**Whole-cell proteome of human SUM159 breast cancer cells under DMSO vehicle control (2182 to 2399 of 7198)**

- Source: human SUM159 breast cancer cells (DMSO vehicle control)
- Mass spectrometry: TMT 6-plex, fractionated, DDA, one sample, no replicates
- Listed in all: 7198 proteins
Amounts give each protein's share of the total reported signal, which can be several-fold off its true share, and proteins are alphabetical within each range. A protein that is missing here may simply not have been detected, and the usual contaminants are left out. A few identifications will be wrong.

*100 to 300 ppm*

| gene | protein |
| --- | --- |
| AGFG1 | Arf-GAP domain and FG repeat-containing protein 1 |
| AK3 | GTP:AMP phosphotransferase AK3, mitochondrial |
| ANAPC7 | Anaphase-promoting complex subunit 7 |
| ARHGAP10 | Rho GTPase-activating protein 10 |
| ASMTL | Probable bifunctional dTTP/UTP pyrophosphatase/methyltransferase protein |
| ATL2 | Atlastin-2 |
| AUP1 | Lipid droplet-regulating VLDL assembly factor AUP1 |
| BAIAP2 | Brain-specific angiogenesis inhibitor 1-associated protein 2 |
| BPNT2 | Golgi-resident adenosine 3',5'-bisphosphate 3'-phosphatase |
| BTAF1 | TATA-binding protein-associated factor 172 |
| CCZ1B | Vacuolar fusion protein CCZ1 homolog B |
| CDK7 | Cyclin-dependent kinase 7 |
| CHMP7 | Charged multivesicular body protein 7 |
| CREBBP | CREB-binding protein |
| CTBP1 | C-terminal-binding protein 1 |
| DDX41 | Probable ATP-dependent RNA helicase DDX41 |
| DDX51 | ATP-dependent RNA helicase DDX51 |
| DNAJB4 | DnaJ homolog subfamily B member 4 |
| FCHO2 | F-BAR domain only protein 2 |
| FMNL1 | Formin-like protein 1 |
| FNDC3A | Fibronectin type-III domain-containing protein 3A |
| FUNDC2 | FUN14 domain-containing protein 2 |
| GRB2 | Growth factor receptor-bound protein 2 |
| GTPBP1 | GTP-binding protein 1 |
| H7BYZ3 | EF-hand domain-containing protein |
| HNRNPH2 | Heterogeneous nuclear ribonucleoprotein H2 |
| HS1BP3 | HCLS1-binding protein 3 |
| HSPB8 | Heat shock protein beta-8 |
| IDH3G | Isocitrate dehydrogenase [NAD] subunit gamma, mitochondrial |
| JPT1 | Jupiter microtubule associated homolog 1 |
| KAT7 | Histone acetyltransferase KAT7 |
| KIF2A | Kinesin-like protein KIF2A |
| LAS1L | Ribosomal biogenesis protein LAS1L |
| MAIP1 | m-AAA protease-interacting protein 1, mitochondrial |
| MET | Hepatocyte growth factor receptor |
| MRRF | Ribosome-recycling factor, mitochondrial |
| MRTFB | Myocardin-related transcription factor B |
| MT2A | Metallothionein-2 |
| NDUFAF4 | NADH dehydrogenase [ubiquinone] 1 alpha subcomplex assembly factor 4 |
| NIPBL | Nipped-B-like protein |
| NOL9 | Polynucleotide 5'-hydroxyl-kinase NOL9 |
| NOP53 | Ribosome biogenesis protein NOP53 |
| NR3C1 | Glucocorticoid receptor |
| NRP1 | Neuropilin-1 |
| NSA2 | Ribosome biogenesis protein NSA2 homolog |
| NT5E | 5'-nucleotidase |
| NUP62 | Nuclear pore glycoprotein p62 |
| NVL | Nuclear valosin-containing protein-like |
| OSBPL9 | Oxysterol-binding protein-related protein 9 |
| OTUD4 | OTU domain-containing protein 4 |
| PAF1 | RNA polymerase II-associated factor 1 homolog |
| PCYT1A | Choline-phosphate cytidylyltransferase A |
| PGM2L1 | Glucose 1,6-bisphosphate synthase |
| PI4KA | Phosphatidylinositol 4-kinase alpha |
| POLR3D | DNA-directed RNA polymerase III subunit RPC4 |
| PPP1R10 | Serine/threonine-protein phosphatase 1 regulatory subunit 10 |
| PRIM2 | DNA primase large subunit |
| PSMB5 | Proteasome subunit beta type-5 |
| PSMD4 | 26S proteasome non-ATPase regulatory subunit 4 |
| QDPR | Dihydropteridine reductase |
| QRICH1 | Transcriptional regulator QRICH1 |
| RAB2A | Ras-related protein Rab-2A |
| RAD23B | UV excision repair protein RAD23 homolog B |
| REFSEQ:XP_001252647 | (Bos taurus) similar to endopin 2B |
| RIOK2 | Serine/threonine-protein kinase RIO2 |
| RRM2 | Ribonucleoside-diphosphate reductase subunit M2 |
| RSL24D1 | Probable ribosome biogenesis protein RLP24 |
| RTN4 | Reticulon-4 |
| SCPEP1 | Retinoid-inducible serine carboxypeptidase |
| SEC13 | Protein SEC13 homolog |
| SEC61A1 | Protein transport protein Sec61 subunit alpha isoform 1 |
| SLU7 | Pre-mRNA-splicing factor SLU7 |
| SNCA | Alpha-synuclein |
| SNRPD1 | Small nuclear ribonucleoprotein Sm D1 |
| SNX9 | Sorting nexin-9 |
| SRSF10 | Serine/arginine-rich splicing factor 10 |
| SSR1 | Translocon-associated protein subunit alpha |
| TAP1 | Antigen peptide transporter 1 |
| TBK1 | Serine/threonine-protein kinase TBK1 |
| TERF2IP | Telomeric repeat-binding factor 2-interacting protein 1 |
| TMTC3 | Protein O-mannosyl-transferase TMTC3 |
| TRMT1 | tRNA (guanine(26)-N(2))-dimethyltransferase |
| UBE2R2 | Ubiquitin-conjugating enzyme E2 R2 |
| UQCRH | Cytochrome b-c1 complex subunit 6, mitochondrial |
| USP19 | Ubiquitin carboxyl-terminal hydrolase 19 |
| VIRMA | Protein virilizer homolog |
| VPS18 | Vacuolar protein sorting-associated protein 18 homolog |
| WDR77 | Methylosome protein WDR77 |
| WNK1 | Serine/threonine-protein kinase WNK1 |
| XPO7 | Exportin-7 |
| YARS2 | Tyrosine--tRNA ligase, mitochondrial |
| ZWILCH | Protein zwilch homolog |

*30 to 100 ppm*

| symbol | protein name |
| --- | --- |
| ABCC4 | ATP-binding cassette sub-family C member 4 |
| ACBD3 | Golgi resident protein GCP60 |
| ACOT2 | Acyl-coenzyme A thioesterase 2, mitochondrial |
| AKAP11 | A-kinase anchor protein 11 |
| ANKFY1 | Rabankyrin-5 |
| ARF4 | ADP-ribosylation factor 4 |
| ARMC6 | Armadillo repeat-containing protein 6 |
| ARPC1A | Actin-related protein 2/3 complex subunit 1A |
| ARPC3 | Actin-related protein 2/3 complex subunit 3 |
| ASPSCR1 | Tether containing UBX domain for GLUT4 |
| ATAD1 | Outer mitochondrial transmembrane helix translocase |
| ATAD2 | ATPase family AAA domain-containing protein 2 |
| ATE1 | Arginyl-tRNA--protein transferase 1 |
| BCAR1 | Breast cancer anti-estrogen resistance protein 1 |
| BIN1 | Myc box-dependent-interacting protein 1 |
| CAMK2G | Calcium/calmodulin-dependent protein kinase type II subunit gamma |
| CASK | Peripheral plasma membrane protein CASK |
| CDC123 | Translation initiation factor eIF2 assembly protein |
| CDC16 | Cell division cycle protein 16 homolog |
| CDC20 | Cell division cycle protein 20 homolog |
| CDH2 | Cadherin-2 |
| CLSPN | Claspin |
| CLTB | Clathrin light chain B |
| CMSS1 | Protein CMSS1 |
| COG2 | Conserved oligomeric Golgi complex subunit 2 |
| COG4 | Conserved oligomeric Golgi complex subunit 4 |
| COPS5 | COP9 signalosome complex subunit 5 |
| CSNK1A1 | Casein kinase I isoform alpha |
| DDRGK1 | DDRGK domain-containing protein 1 |
| DHFR | Dihydrofolate reductase |
| DIAPH2 | Diaphanous homolog 2 (Drosophila), isoform CRA_a |
| DUSP3 | Dual specificity protein phosphatase 3 |
| ECT2 | Protein ECT2 |
| EPB41L3 | Band 4.1-like protein 3 |
| EPN1 | Epsin-1 |
| EXOSC8 | Exosome complex component RRP43 |
| EXOSC9 | Exosome complex component RRP45 |
| FANCD2 | Fanconi anemia group D2 protein |
| FECH | Ferrochelatase, mitochondrial |
| FIBP | Acidic fibroblast growth factor intracellular-binding protein |
| FNBP4 | Formin-binding protein 4 |
| GADD45GIP1 | Large ribosomal subunit protein mL64 |
| GAR1 | H/ACA ribonucleoprotein complex subunit 1 |
| GCLM | Glutamate--cysteine ligase regulatory subunit |
| GLUL | Glutamine synthetase |
| GNAI3 | Guanine nucleotide-binding protein G(i) subunit alpha-3 |
| GNL3L | Guanine nucleotide-binding protein-like 3-like protein |
| GNPNAT1 | Glucosamine 6-phosphate N-acetyltransferase |
| GOLPH3 | Golgi phosphoprotein 3 |
| GPHN | Gephyrin |
| GSK3A | Glycogen synthase kinase-3 alpha |
| GYG1 | Glycogenin-1 |
| HIBCH | 3-hydroxyisobutyryl-CoA hydrolase, mitochondrial |
| HLA-B | HLA class I histocompatibility antigen, B alpha chain |
| HLA-C | HLA class I histocompatibility antigen, C alpha chain |
| HMGCL | Hydroxymethylglutaryl-CoA lyase, mitochondrial |
| HPF1 | Histone PARylation factor 1 |
| HYPK | Huntingtin-interacting protein K |
| ICAM1 | Intercellular adhesion molecule 1 |
| INTS1 | Integrator complex subunit 1 |
| JUP | Junction plakoglobin |
| KIN | DNA/RNA-binding protein KIN17 |
| KNL1 | Outer kinetochore KNL1 complex subunit KNL1 |
| LMO7 | LIM domain only protein 7 |
| LNPEP | Leucyl-cystinyl aminopeptidase |
| LRRC57 | Leucine-rich repeat-containing protein 57 |
| LYPLA2 | Acyl-protein thioesterase 2 |
| MAGEC2 | Melanoma-associated antigen C2 |
| MAP2 | Microtubule-associated protein 2 |
| MARK3 | MAP/microtubule affinity-regulating kinase 3 |
| MEPCE | 7SK snRNA methylphosphate capping enzyme |
| MORF4L1 | Mortality factor 4-like protein 1 |
| MTMR1 | Myotubularin-related protein 1 |
| NCBP2 | Nuclear cap-binding protein subunit 2 |
| NFS1 | Cysteine desulfurase |
| NMD3 | 60S ribosomal export protein NMD3 |
| NMT2 | Glycylpeptide N-tetradecanoyltransferase 2 |
| OCIAD2 | OCIA domain-containing protein 2 |
| OGFR | Opioid growth factor receptor |
| PARP14 | Protein mono-ADP-ribosyltransferase PARP14 |
| PATL1 | Protein PAT1 homolog 1 |
| PDCD6 | Programmed cell death protein 6 |
| PDIA5 | Protein disulfide-isomerase A5 |
| PEA15 | Astrocytic phosphoprotein PEA-15 |
| PHF6 | PHD finger protein 6 |
| PIK3R4 | Phosphoinositide 3-kinase regulatory subunit 4 |
| PIN1 | Peptidyl-prolyl cis-trans isomerase NIMA-interacting 1 |
| PPP1R13L | RelA-associated inhibitor |
| PPP2R1B | Serine/threonine-protein phosphatase 2A 65 kDa regulatory subunit A beta isoform |
| PSME4 | Proteasome activator complex subunit 4 |
| PWP1 | Periodic tryptophan protein 1 homolog |
| RAB1B | Ras-related protein Rab-1B |
| RAB32 | Ras-related protein Rab-32 |
| RB1 | Retinoblastoma-associated protein |
| RFC2 | Replication factor C subunit 2 |
| RPA2 | Replication protein A 32 kDa subunit |
| RPS6KA3 | Ribosomal protein S6 kinase alpha-3 |
| RPS6KA4 | Ribosomal protein S6 kinase alpha-4 |
| RRP9 | U3 small nucleolar RNA-interacting protein 2 |
| SAAL1 | Protein SAAL1 |
| SAR1B | Small COPII coat GTPase SAR1B |
| SCAF8 | Protein SCAF8 |
| SEPHS1 | Selenide, water dikinase 1 |
| SETX | Probable helicase senataxin |
| SKIC2 | Superkiller complex protein 2 |
| SLAIN2 | SLAIN motif-containing protein 2 |
| SLC25A12 | Electrogenic aspartate/glutamate antiporter SLC25A12, mitochondrial |
| SLC25A19 | Mitochondrial thiamine pyrophosphate carrier |
| SNX3 | Sorting nexin-3 |
| SORBS2 | Sorbin and SH3 domain-containing protein 2 |
| SSR4 | Translocon-associated protein subunit delta |
| STAG1 | Cohesin subunit SA-1 |
| SYNJ2 | Synaptojanin-2 |
| TAP2 | Antigen peptide transporter 2 |
| TASOR2 | Protein TASOR 2 |
| TFIP11 | Tuftelin-interacting protein 11 |
| TIMM13 | Mitochondrial import inner membrane translocase subunit Tim13 |
| TNPO3 | Transportin-3 |
| TRIP4 | Activating signal cointegrator 1 |
| TRMT1L | tRNA (guanine(27)-N(2))-dimethyltransferase |
| TUBA1A | Tubulin alpha-1A chain |
| UBE4A | Ubiquitin conjugation factor E4 A |
| UCHL3 | Ubiquitin carboxyl-terminal hydrolase isozyme L3 |
| UIMC1 | BRCA1-A complex subunit RAP80 |
| ZC3H8 | Zinc finger CCCH domain-containing protein 8 |
| ZNF330 | Zinc finger protein 330 |